Mus musculus Rad51ap1, RAD51-associated protein 1

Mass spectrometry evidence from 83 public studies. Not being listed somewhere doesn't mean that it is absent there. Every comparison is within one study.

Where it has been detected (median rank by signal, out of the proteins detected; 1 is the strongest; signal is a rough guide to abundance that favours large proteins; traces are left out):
• Hepa 1-6 cells  rank 1700 of 7800 (1 study)
• bone marrow inflammatory monocytes  rank 1600 of 6700 (1 study)
• MEF cells  rank 2000 of 5100 (1 study)
• pluripotent stem cells  rank 2400 of 7000 (1 study)
• blood progenitor cells  rank 2700 of 8300 (1 study)
• thymus  rank 2700 of 7900 (2 studies, 2400 to 2900)
• cytotoxic T cells  rank 2500 of 6800 (2 studies, 2400 to 2600)
• J774A.1 cells  rank 2500 of 5900 (1 study)
• leukemia stem cells  rank 2600 of 6100 (2 studies, 2300 to 2900)
• CD4+ T cells  rank 3000 of 6900 (2 studies, 2700 to 3200)
• spermatocytes  rank 3000 of 7000 (1 study)
• spleen  rank 3200 of 7500 (3 studies, 2700 to 4400)
• CGR8 cells  rank 2900 of 6000 (1 study)
• mast cells  rank 3000 of 6600 (1 study)
• embryonic stem cells  rank 3000 of 6100 (7 studies, 2100 to 5000)
• T cells  rank 3200 of 6800 (2 studies, 2700 to 3800)
• CD8+ T cells  rank 3300 of 6800 (8 studies, middle half 2500 to 3600)
• immortalized bone marrow-derived macrophages  rank 3200 of 6300 (1 study)
• round spermatids  rank 3400 of 7000 (1 study)
• BMA3.1A7 cells  rank 3100 of 5500 (1 study)
• muscle stem cells  rank 3400 of 6900 (1 study)
• femur  rank 3400 of 6200 (1 study)
• pelvis  rank 3300 of 6100 (1 study)
• E0771 cells  rank 3300 of 6000 (1 study)
• lymph node T cells  rank 3600 of 7000 (1 study)
• mIMCD3 cells  rank 3200 of 5400 (1 study)
• RAW264.7 cells  rank 3400 of 6200 (1 study)
• bone marrow pro/pre-B cells  rank 2900 of 4200 (1 study)
• IMG microglial cells  rank 4100 of 8300 (1 study)
• Ba/F3 cells  rank 3400 of 5700 (1 study)
• bone marrow monocytes  rank 2900 of 4200 (1 study)
• Th17 cells  rank 3600 of 6000 (1 study)
• γδT17 cells  rank 3700 of 6100 (1 study)
• bone marrow  rank 4100 of 7600 (2 studies, 3500 to 4700)
• forearm bone  rank 3800 of 6400 (1 study)
• Neuro-2a cells  rank 4100 of 7200 (2 studies, 3900 to 4400)
• NIH-3T3 cells  rank 4400 of 6800 (1 study)
• ML-1 cells  rank 4500 of 7000 (1 study)
• embryonic fibroblasts  rank 4600 of 7300 (4 studies, 3300 to 5400)
• Th2 cells  rank 4600 of 7100 (1 study)
• hepatoma cells  rank 5000 of 8600 (1 study)
• posterior presomitic mesoderm  rank 4700 of 7400 (1 study)
• neuroblastoma tumor  rank 5000 of 8200 (2 studies, 3900 to 6100)
• BV-2 cells  rank 4700 of 7100 (2 studies, 4000 to 5300)
• B16-F10 cells  rank 4900 of 7400 (1 study)
• spinal cord stem cell cultures  rank 5000 of 7700 (1 study)
• testis  rank 5300 of 8500 (2 studies, 5100 to 5400)
• somites  rank 5100 of 7500 (1 study)
• anterior presomitic mesoderm  rank 5300 of 7500 (1 study)

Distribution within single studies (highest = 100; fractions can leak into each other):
• fractions of neural stem cells: nucleus 100, whole 46, cytosol 17

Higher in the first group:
• primary B cells from mouse lymph nodes, activated in culture | LPS + IL-4 stimulation vs naive | quantified only in LPS + IL-4 (n=3)
• primary B cells from mouse lymph nodes | activated vs naive | quantified only in Activated control (n=3)
• CD19+ B cells sorted from lymph nodes of adult C57BL/6 mice | LPS and IL-4 (24 h) vs naive | quantified only in LPS + IL-4 (n=3)
• B cells purified from lymph nodes of adult C57BL/6 mice | anti-CD40 (40 h) vs naive | quantified only in CD40 (n=3)
• B cells purified from lymph nodes of adult C57BL/6 mice | anti-CD40 + IL-4 (40 h) vs naive | quantified only in CD40 + IL-4 (n=3)
• B cells purified from lymph nodes of adult C57BL/6 mice | anti-IgM (40 h) vs naive | quantified only in IgM (n=3)
• B cells purified from lymph nodes of adult C57BL/6 mice | anti-IgM + anti-CD40 (40 h) vs naive | quantified only in IgM + CD40 (n=3); this study has 2 more such comparisons
• mouse C3H10T1/2 cells | Acly shRNA knockdown vs control | 1.5× (n=3)
• activated OT-1 CD8 T cells expanded in culture from mouse lymph nodes, fixed and sorted by cell cycle phase | late G1 (high phospho-Rb) vs G0/early G1 (low phospho-Rb) | 1.5× (n=3)
• CD8+ T cells from wild-type mice | CD3/CD28 stimulation for 48 h vs not stimulated, Foxk1 knockout | 12× (n=4)

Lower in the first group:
• splenic B cells from Cd23-cre mice activated for 24 h on CD40L-expressing feeder cells with IL-4 | Eif4a1 knockout vs wild type | 4.6× (n=3)
• splenic follicular B cells from mice, sorted and activated in culture with anti-IgM and IL-4 for 24 h | Myc knockout vs control | 2.5× (n=3)
• primary B cells from mouse lymph nodes, activated in culture | rapamycin vs no rapamycin, both with anti-IgM + anti-CD40 + IL-4 | 7.3× (n=3)
• splenic CD23+ B cells from mice, purified and stimulated in vitro | TLR9 ligand added vs none, in wild-type B cells stimulated with anti-IgM and anti-CD40 | 2.4× (n=4)
• splenic CD23+ B cells from mice, purified and stimulated in vitro | TLR9 ligand added vs none, in Rock1 knockout B cells stimulated with anti-IgM and anti-CD40 | 2.3× (n=4)
• cytoplasmic fraction of bone marrow cells from INR leukemic mice co-cultured with bone marrow endothelial cells | Compound 27 Elovl1 inhibitor (5 days) vs vehicle | 1.7× (n=3)
• membrane fraction of bone marrow cells from INR leukemic mice co-cultured with bone marrow endothelial cells | Compound 27 Elovl1 inhibitor (7 days) vs vehicle | 2.2× (n=3)
• Ly6C-high CD11b-low monocytes (homeostatic osteoclast precursors) sorted from bone marrow of mice | chronic inflammation vs control, in CD11b-low precursors | 1.6× (n=4)
• sorted CD45-intermediate B220-intermediate IgM-negative pro- and pre-B cell precursors from bone marrow of mice | leukemia with heterozygous mutant IL7R vs control pro/pre-B cells | 2.3× (n=3)
• sorted CD45-intermediate B220-intermediate IgM-negative pro- and pre-B cell precursors from bone marrow of mice | leukemia with homozygous mutant IL7R vs control pro/pre-B cells | 1.7× (n=3)
• cultured Kras-driven mouse cancer cells (PMXS vector control line) | 24 h starvation vs untreated | 1.4× (n=3)
• primary CD4+ T cells from mice transduced with an empty vector | CD3/CD28 activation for 24 h vs non-stimulated, empty vector | 1.6× (n=4)
• primary CD4+ T cells from mice transduced with an empty vector | CD3/CD28 activation for 48 h vs non-stimulated, empty vector | 1.6× (n=4)
• mouse embryonic fibroblasts and early iPSC colonies during reprogramming with Yamanaka factors | CYLD-deficient vs wild-type, day 3 of reprogramming | 2.1× (n=3)
• mouse E14Tg2a embryonic stem cells | serum/LIF steady state vs 2iL ground state | 1.9× (n=3)
• mouse EPP2 pancreatic cancer cells with doxycycline-induced Cas9 | Elp3 knockout vs control, both DMSO | 1.6× (n=5)
• mouse EPP2 pancreatic cancer cells with doxycycline-induced Cas9 | Ctu1 knockout vs control, both with 50 nM rapamycin | 1.8× (n=5)
• mouse EPP2 pancreatic cancer cells with doxycycline-induced Cas9 | Elp3 knockout vs control, both with 50 nM rapamycin | 2× (n=5)
• mouse EPP2 pancreatic cancer cells with doxycycline-induced Cas9 | 50 nM rapamycin (40 h) vs DMSO in Ctu1 knockout cells | 1.7× (n=5)
• mouse EPP2 pancreatic cancer cells with doxycycline-induced Cas9 | 50 nM rapamycin (40 h) vs DMSO in Elp3 knockout cells | 1.7× (n=5)
• cultured primary mouse mast cells | IgE and IL-4 vs untreated | 1.6× (n=4)
• cultured primary mouse mast cells | IgE and IL-33 vs untreated | 1.6× (n=4)
• cultured primary mouse mast cells | IL-4 and IL-33 vs untreated | 1.7× (n=4)
• cultured primary mouse mast cells | IgE, IL-4 and IL-33 vs untreated | 2.9× (n=4)
• mouse embryonic fibroblast (MEF) cells | osmotic stress (sucrose 450 mosm/L, 24 h) vs control medium, both mock transfected | quantified only in mock control (n=5)
• RAW264.7-Dox-Cas9 mouse macrophage cells with Cas9 induced by doxycycline | LPS vs untreated, in ROSA control knockout cells | 2.2× (n=3)
• sorted male germ cells from mouse testis | zygotene vs leptotene spermatocytes | 1.6× (n=3)
• sorted male germ cells from mouse testis | early pachytene vs zygotene spermatocytes | 2× (n=3)
• spleen of C57BL/6J mice | 4 weeks vs 1 week of age | 2.9× (n=10)
• spleen of C57BL/6J mice | 8 weeks vs 4 weeks of age | 2.1× (n=10)
• splenic B cells from adult C57BL/6J mice | fluvastatin pre-treatment vs none, both LPS + IL-4 in normal medium | 1.6× (n=4)
• splenic B cells from adult C57BL/6J mice | fluvastatin pre-treatment vs none, both LPS + IL-4 in cholesterol-free medium | 2.9× (n=4)
• in vitro-expanded IL-17-producing γδ T cells from mouse lymph nodes | IL-1β and IL-23 (psoriatic) vs IL-7 alone (homeostatic) | 1.6× (n=12)

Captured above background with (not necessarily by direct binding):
• streptavidin pull-downs of EdU-labelled DNA-bound proteins from murine polyomavirus-infected C57 mouse embryonic fibroblasts | EdU pulse-chase (2 h) vs DMSO control with 2 h chase | quantified only in Chase EdU (n=5)

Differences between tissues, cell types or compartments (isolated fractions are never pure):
• mouse neural stem cells | nucleus vs whole cell input | 2.2× higher (n=4)
• mouse neural stem cells | nucleus vs cytosol | 5.7× higher (n=4)

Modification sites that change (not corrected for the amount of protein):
• S132 phosphorylation (Q8C551): mouse Ba/F3 pro-B cells expressing JAK2 | JAK2 V617F vs wild-type JAK2, both untreated | 2.4× higher (n=4)
• S148 phosphorylation (Q8C551): mouse 3T3-L1 adipocytes differentiated in culture | TNF vs untreated, both unstimulated | 8.1× higher (n=4)
• S148 phosphorylation (Q8C551): mouse Ba/F3 pro-B cells expressing JAK2 | EPO vs untreated, wild-type JAK2 | 1.6× lower (n=4)
• S149 phosphorylation (Q8C551): mouse Ba/F3 pro-B cells expressing JAK2 | EPO vs untreated, wild-type JAK2 | 1.6× lower (n=4)
• S19 and/or S23 phosphorylation (Q8C551): mouse NMuMG mammary epithelial cells stably expressing the indicated construct | Fgfr2 lacking exon 18 overexpression vs GFP | 2.2× lower (n=4)
• S19 and/or S23 phosphorylation (Q8C551): mouse NMuMG mammary epithelial cells stably expressing the indicated construct | Fgfr2 lacking exon 18 fused to Bicc1 vs full-length Fgfr2 fused to Bicc1 | 1.7× lower (n=3)
• S23 phosphorylation (Q8C551): mouse NIH3T3 cell clones stably expressing human Erk1 | day 3 vs day 1 after plating, Erk1 R84H | 3.9× lower (n=3)
• S276 phosphorylation (Q8C551): ULK1/ULK2 double knockout mouse embryonic fibroblasts | HBSS starvation (1 h) vs fed DMEM, in ULK1-re-expressing cells | 2.2× lower (n=5)
• S297 phosphorylation (Q8C551): mouse Ba/F3 pro-B cells expressing JAK2 | EPO vs untreated, wild-type JAK2 | 2.8× higher (n=4)
• S297 phosphorylation (Q8C551): mouse Ba/F3 pro-B cells expressing JAK2 | ruxolitinib and EPO vs EPO alone, wild-type JAK2 | quantified only in WT EPO (n=4)
• S311 phosphorylation (Q8C551): mouse Ba/F3 pro-B cells expressing JAK2 | JAK2 V617F vs wild-type JAK2, both untreated | 3.1× lower (n=4)
• S311 phosphorylation (Q8C551): mouse Ba/F3 pro-B cells expressing JAK2 | EPO vs untreated, wild-type JAK2 | 2.4× lower (n=4)